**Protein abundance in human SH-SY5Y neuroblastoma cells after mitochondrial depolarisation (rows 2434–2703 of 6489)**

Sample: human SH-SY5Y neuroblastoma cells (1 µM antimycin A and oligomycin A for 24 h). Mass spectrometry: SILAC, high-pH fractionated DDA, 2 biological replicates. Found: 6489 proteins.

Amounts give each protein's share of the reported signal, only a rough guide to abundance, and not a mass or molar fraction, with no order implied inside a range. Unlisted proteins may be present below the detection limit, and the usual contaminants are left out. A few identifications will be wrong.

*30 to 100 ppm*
Symbol,Protein
AAK1,AP2-associated protein kinase 1
ACOT13,Acyl-coenzyme A thioesterase 13
ACOT2,"Acyl-coenzyme A thioesterase 2, mitochondrial"
ACSL4,Long-chain-fatty-acid--CoA ligase 4
ACTR10,Actin-related protein 10
AGFG1,Arf-GAP domain and FG repeat-containing protein 1
AKT3,RAC-gamma serine/threonine-protein kinase
ALDH1L1,Cytosolic 10-formyltetrahydrofolate dehydrogenase
ANAPC7,Anaphase-promoting complex subunit 7
ANKRD28,Serine/threonine-protein phosphatase 6 regulatory ankyrin repeat subunit A
ARF6,ADP-ribosylation factor 6
ARFIP1,Arfaptin-1
ARIH2,E3 ubiquitin-protein ligase ARIH2
ARMCX3,Armadillo repeat-containing X-linked protein 3
ASPSCR1,Tether containing UBX domain for GLUT4
ATM,Serine-protein kinase ATM
ATXN2,Ataxin-2
BACC1,BPTF-associated chromatin complex component 1
BMI1,Polycomb complex protein BMI-1
BRCC3,Lys-63-specific deubiquitinase BRCC36
C11orf54,Ester hydrolase C11orf54
CASK,Peripheral plasma membrane protein CASK
CCDC22,Coiled-coil domain-containing protein 22
CD9,CD9 antigen
CEP97,Centrosomal protein of 97 kDa
CERS6,Ceramide synthase 6
CHMP1A,Charged multivesicular body protein 1a
CHMP6,Charged multivesicular body protein 6
CHN1,N-chimaerin
CLPB,Mitochondrial disaggregase
CLTB,Clathrin light chain B
CNOT9,CCR4-NOT transcription complex subunit 9
COASY,Bifunctional coenzyme A synthase
CRELD2,Protein disulfide isomerase CRELD2
CSNK1A1,Casein kinase I isoform alpha
CWC22,Pre-mRNA-splicing factor CWC22 homolog
DBI,Acyl-CoA-binding protein
DBR1,Lariat debranching enzyme
DERA,Deoxyribose-phosphate aldolase
DHX57,Putative ATP-dependent RNA helicase DHX57
DIMT1,Dimethyladenosine transferase
DPP9,Dipeptidyl peptidase 9
DPY19L1,Protein C-mannosyl-transferase DPY19L1
DRAP1,Dr1-associated corepressor
DUSP12,Dual specificity protein phosphatase 12
EHD3,EH domain-containing protein 3
EHMT2,Histone-lysine N-methyltransferase EHMT2
EIF2B5,Translation initiation factor eIF2B subunit epsilon
EMC3,ER membrane protein complex subunit 3
ENSA,Alpha-endosulfine
EXOC3,Exocyst complex component 3
EXOSC6,Exosome complex component MTR3
EXOSC9,Exosome complex component RRP45
FAM136A,Protein FAM136A
FMR1,Fragile X messenger ribonucleoprotein 1
FN3K,Fructosamine-3-kinase
FNTA,Protein farnesyltransferase/geranylgeranyltransferase type-1 subunit alpha
GATA2,Endothelial transcription factor GATA-2
GBF1,Golgi-specific brefeldin A-resistance guanine nucleotide exchange factor 1
GCH1,GTP cyclohydrolase 1
GCSH,"Glycine cleavage system H protein, mitochondrial"
GDAP1L1,Ganglioside-induced differentiation-associated protein 1-like 1
GLRX5,"Glutaredoxin-related protein 5, mitochondrial"
GNA11,Guanine nucleotide-binding protein subunit alpha-11
GPATCH4,G patch domain-containing protein 4
GSTK1,Glutathione S-transferase kappa 1
GSTZ1,maleylacetoacetate isomerase
HAND2,Heart- and neural crest derivatives-expressed protein 2
HMG20A,High mobility group protein 20A
HOOK3,Protein Hook homolog 3
IAH1,Isoamyl acetate-hydrolyzing esterase 1 homolog
IGFBP2,Insulin-like growth factor-binding protein 2
IGSF3,Immunoglobulin superfamily member 3
INPPL1,"Phosphatidylinositol 3,4,5-trisphosphate 5-phosphatase 2"
IVD,"Isovaleryl-CoA dehydrogenase, mitochondrial"
JAGN1,Protein jagunal homolog 1
KAT7,Histone acetyltransferase KAT7
KIF3B,Kinesin-like protein KIF3B
KLC2,Kinesin light chain 2
LAMC1,Laminin subunit gamma-1
LAMTOR5,Ragulator complex protein LAMTOR5
MAB21L1,Putative nucleotidyltransferase MAB21L1
MAP1LC3A,Microtubule-associated protein 1 light chain 3 alpha
MAP7,Ensconsin
MAPK3,Mitogen-activated protein kinase 3
MARK2,Serine/threonine-protein kinase MARK2
MIA3,Transport and Golgi organization protein 1 homolog
MLH1,DNA mismatch repair protein Mlh1
MPHOSPH8,M-phase phosphoprotein 8
MRPL1,Large ribosomal subunit protein uL1m
MRPL24,Large ribosomal subunit protein uL24m
MRPL37,Large ribosomal subunit protein mL37
MRPL38,Large ribosomal subunit protein mL38
MRPL44,Large ribosomal subunit protein mL44
MRPL47,Large ribosomal subunit protein uL29m
MRPL53,Large ribosomal subunit protein mL53
MRPL58,Large ribosomal subunit protein mL62
MRPS17,Small ribosomal subunit protein uS17m
MRPS28,Small ribosomal subunit protein bS1m
MRPS31,Small ribosomal subunit protein mS31
MSH3,DNA mismatch repair protein Msh3
MTMR6,"Phosphatidylinositol-3,5-bisphosphate 3-phosphatase MTMR6"
NAPB,Beta-soluble NSF attachment protein
NCSTN,Nicastrin
NDUFAF2,NADH dehydrogenase [ubiquinone] 1 alpha subcomplex assembly factor 2
NDUFB4,NADH dehydrogenase [ubiquinone] 1 beta subcomplex subunit 4
NDUFB5,"NADH dehydrogenase [ubiquinone] 1 beta subcomplex subunit 5, mitochondrial"
NDUFV2,"NADH dehydrogenase [ubiquinone] flavoprotein 2, mitochondrial"
NIP7,60S ribosome subunit biogenesis protein NIP7 homolog
NME3,Nucleoside diphosphate kinase 3
NPM3,Nucleoplasmin-3
NRAS,GTPase NRas
NRDC,Nardilysin
NSD2,Histone-lysine N-methyltransferase NSD2
NSUN5,28S rRNA (cytosine-C(5))-methyltransferase
NT5C2,Cytosolic purine 5'-nucleotidase
NTMT1,N-terminal Xaa-Pro-Lys N-methyltransferase 1
OTUD6B,Deubiquitinase OTUD6B
P3H1,Prolyl 3-hydroxylase 1
PALLD,Palladin
PALM,Paralemmin-1
PCID2,PCI domain-containing protein 2
PDE4B,"3',5'-cyclic-AMP phosphodiesterase 4B"
PDLIM4,PDZ and LIM domain protein 4
PDLIM7,PDZ and LIM domain protein 7
PDPR,"Pyruvate dehydrogenase phosphatase regulatory subunit, mitochondrial"
PEA15,Astrocytic phosphoprotein PEA-15
PEF1,Peflin
PHC2,Polyhomeotic-like protein 2
PIGK,GPI-anchor transamidase
PNPLA6,Patatin-like phospholipase domain-containing protein 6
POM121C,Nuclear envelope pore membrane protein POM 121C
PPIP5K2,Inositol hexakisphosphate and diphosphoinositol-pentakisphosphate kinase 2
PPM1E,Protein phosphatase 1E
PPP2R5C,Serine/threonine-protein phosphatase 2A 56 kDa regulatory subunit gamma isoform
PPP4R2,Serine/threonine-protein phosphatase 4 regulatory subunit 2
PPP6R1,Serine/threonine-protein phosphatase 6 regulatory subunit 1
PREPL,Prolyl endopeptidase-like
PSMF1,Proteasome inhibitor PI31 subunit
PTK2,Focal adhesion kinase 1
PTPN12,Tyrosine-protein phosphatase non-receptor type 12
RAB3C,Ras-related protein Rab-3C
RAB4A,Ras-related protein Rab-4A
RBX1,E3 ubiquitin-protein ligase RBX1
RDH14,Retinol dehydrogenase 14
REEP5,Receptor expression-enhancing protein 5
RELCH,RAB11-binding protein RELCH
RING1,E3 ubiquitin-protein ligase RING1
RNASEH2B,Ribonuclease H2 subunit B
RNASET2,Ribonuclease T2
RNF214,RING finger protein 214
ROCK1,Rho-associated protein kinase 1
RPS6KA1,Ribosomal protein S6 kinase alpha-1
RRM2,Ribonucleoside-diphosphate reductase subunit M2
RRP8,Ribosomal RNA-processing protein 8
S100A11,Protein S100-A11
SBF1,Myotubularin-related protein 5
SCAMP1,Secretory carrier-associated membrane protein 1
SDCBP,Syntenin-1
SEZ6L2,Seizure 6-like protein 2
SF3B4,Splicing factor 3B subunit 4
SLC4A1AP,Kanadaptin
SMG1,Serine/threonine-protein kinase SMG1
SNCA,Alpha-synuclein
SNX12,Sorting nexin-12
SNX9,Sorting nexin-9
SPR,Sepiapterin reductase
SWAP70,Switch-associated protein 70
TBCC,Tubulin-specific chaperone C
TFIP11,Tuftelin-interacting protein 11
TIMM50,Mitochondrial import inner membrane translocase subunit TIM50
TIMP2,Metalloproteinase inhibitor 2
TMCO1,Calcium load-activated calcium channel
TMEM109,Voltage-gated monoatomic cation channel TMEM109
TOLLIP,Toll-interacting protein
TP53I3,Quinone oxidoreductase PIG3
TRANK1,TPR and ankyrin repeat-containing protein 1
TRIM2,Tripartite motif-containing protein 2
TRIM25,E3 ubiquitin/ISG15 ligase TRIM25
TRMT5,tRNA (guanine(37)-N(1))-methyltransferase
TRNT1,"CCA tRNA nucleotidyltransferase 1, mitochondrial"
TTN,Titin
UBE2G2,Ubiquitin-conjugating enzyme E2 G2
UBR7,Putative E3 ubiquitin-protein ligase UBR7
UQCRH,"Cytochrome b-c1 complex subunit 6, mitochondrial"
UQCRQ,Cytochrome b-c1 complex subunit 8
UTP11,Probable U3 small nucleolar RNA-associated protein 11
UTP3,Something about silencing protein 10
VPS16,Vacuolar protein sorting-associated protein 16 homolog
VPS25,Vacuolar protein-sorting-associated protein 25
WAPL,Wings apart-like protein homolog
WDR33,pre-mRNA 3' end processing protein WDR33
YTHDF2,YTH domain-containing family protein 2
ZC3H6,Zinc finger CCCH domain-containing protein 6
ZC3HC1,Zinc finger C3HC-type protein 1
ZNF22,Zinc finger protein 22

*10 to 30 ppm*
Symbol,Protein name
A0A1W2PRB8,Cofactor required for Sp1 transcriptional activation subunit 6
ACP2,Lysosomal acid phosphatase
ALKBH5,RNA demethylase ALKBH5
ARAP1,"Arf-GAP with Rho-GAP domain, ANK repeat and PH domain-containing protein 1"
ATOX1,Copper transport protein ATOX1
C12orf57,Protein C10
CD59,CD59 glycoprotein
CDK5RAP3,CDK5 regulatory subunit-associated protein 3
CDKN2AIP,CDKN2A-interacting protein
CFDP1,Craniofacial development protein 1
CHD1L,Chromodomain-helicase-DNA-binding protein 1-like
CISD1,CDGSH iron-sulfur domain-containing protein 1
CLPP,"ATP-dependent Clp protease proteolytic subunit, mitochondrial"
COIL,Coilin
CWF19L1,CWF19-like protein 1
DDX56,Probable ATP-dependent RNA helicase DDX56
DHX16,Pre-mRNA-splicing factor ATP-dependent RNA helicase DHX16
DNAAF10,Dynein axonemal assembly factor 10
EFS,Embryonal Fyn-associated substrate
ELP3,Elongator complex protein 3
FBXL12,F-box/LRR-repeat protein 12
FNDC3A,Fibronectin type-III domain-containing protein 3A
GAB2,GRB2-associated-binding protein 2
GOSR2,Golgi SNAP receptor complex member 2
GSK3B,Glycogen synthase kinase-3 beta
GTF2E1,General transcription factor IIE subunit 1
HMGCS1,"Hydroxymethylglutaryl-CoA synthase, cytoplasmic"
HSBP1,Heat shock factor-binding protein 1
HTRA2,"Serine protease HTRA2, mitochondrial"
IGFBPL1,Insulin-like growth factor-binding protein-like 1
INTS13,Integrator complex subunit 13
KIF3A,Kinesin-like protein KIF3A
LSM14A,Protein LSM14 homolog A
MAP2K4,Dual specificity mitogen-activated protein kinase kinase 4
MEX3A,RNA-binding protein MEX3A
MRPL16,Large ribosomal subunit protein uL16m
MRPL45,Large ribosomal subunit protein mL45
MRPS2,Small ribosomal subunit protein uS2m
MTA3,Metastasis-associated protein MTA3
MVD,Diphosphomevalonate decarboxylase
NDUFC2/NDUFC2-KCTD14,NADH dehydrogenase [ubiquinone] 1 subunit C2
NEMF,Ribosome quality control complex subunit NEMF
NGDN,Neuroguidin
NOP9,Nucleolar protein 9
OCIAD1,OCIA domain-containing protein 1
OSTC,Oligosaccharyltransferase complex subunit OSTC
PCCA,"Propionyl-CoA carboxylase alpha chain, mitochondrial"
PIP4K2C,Phosphatidylinositol 5-phosphate 4-kinase type-2 gamma
PLBD2,Putative phospholipase B-like 2
PLEKHA6,Pleckstrin homology domain-containing family A member 6
POGLUT1,Protein O-glucosyltransferase 1
POLD1,DNA polymerase delta catalytic subunit
POLR2C,DNA-directed RNA polymerase II subunit RPB3
PPP3R1,Calcineurin subunit B type 1
PTBP3,Polypyrimidine tract-binding protein 3
RPE,Ribulose-phosphate 3-epimerase
SEC24A,Protein transport protein Sec24A
SLC33A1,Acetyl-coenzyme A transporter 1
SMNDC1,Survival of motor neuron-related-splicing factor 30
SYT1,Synaptotagmin-1
TANC2,Protein TANC2
TCF12,Transcription factor 12
TOR1A,Torsin-1A
TRIM33,E3 ubiquitin-protein ligase TRIM33
UBE4A,Ubiquitin conjugation factor E4 A
UCHL3,Ubiquitin carboxyl-terminal hydrolase isozyme L3
VEZF1,Vascular endothelial zinc finger 1
VPS13A,Intermembrane lipid transfer protein VPS13A
VPS18,Vacuolar protein sorting-associated protein 18 homolog
WDR48,WD repeat-containing protein 48
WRNIP1,ATPase WRNIP1
ZC3H11A,Zinc finger CCCH domain-containing protein 11A
ZC3H13,Zinc finger CCCH domain-containing protein 13
ZNF787,Zinc finger protein 787